**VASP Vasodilator-stimulated phosphoprotein, Bos taurus**

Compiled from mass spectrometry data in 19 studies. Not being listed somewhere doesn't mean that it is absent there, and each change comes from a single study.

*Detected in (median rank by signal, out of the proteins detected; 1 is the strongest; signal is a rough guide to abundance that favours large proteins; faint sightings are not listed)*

MDBK cells — no. 300 of 3100 (1 study)
MDBK cells (Bos taurus with Caprine alphaherpesvirus 1) — no. 320 of 3100 (1 study)
myoblasts — no. 420 of 4800 (1 study)
milk somatic cells — no. 290 of 1500 (1 study)
granulosa cells — no. 750 of 4100 (1 study)
testis — no. 880 of 4400 (1 study)
blood serum — no. 270 of 400 (1 study)
rumen epithelium — no. 790 of 3000 (1 study)
endometrial epithelial cells — no. 860 of 1700 (1 study)
blastocyst — no. 990 of 2200 (2 studies, 970 to 1000)
corpus luteum — no. 940 of 1700 (1 study)
soft palate epithelial cells (Bos taurus with Foot-and-mouth disease virus) — no. 1200 of 2400 (1 study)
kidney — no. 1700 of 5200 (1 study)
anterior pituitary — no. 1700 of 3800 (1 study)
peripheral blood lymphocytes — no. 1300 of 1900 (1 study)
submandibular gland — no. 1900 of 3100 (1 study)
arcuate nucleus — no. 2400 of 4300 (1 study)

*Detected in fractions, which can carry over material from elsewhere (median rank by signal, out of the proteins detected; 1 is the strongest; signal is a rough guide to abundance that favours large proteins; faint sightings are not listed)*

blood serum, filter-retained particles — no. 190 of 1100 (1 study)
oviduct, decellularized extracellular matrix — no. 400 of 2500 (1 study)
endometrium, decellularized extracellular matrix — no. 400 of 1900 (1 study)

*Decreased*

pregnancy month >7 vs month 1-2, in corpus luteum of German Fleckvieh dairy cows: 2.4× (n=8)
conventional differentiation medium vs undifferentiated myoblasts in myoblast medium, in primary bovine myoblast lines derived from skeletal muscle and expanded in culture: 1.4× (n=2)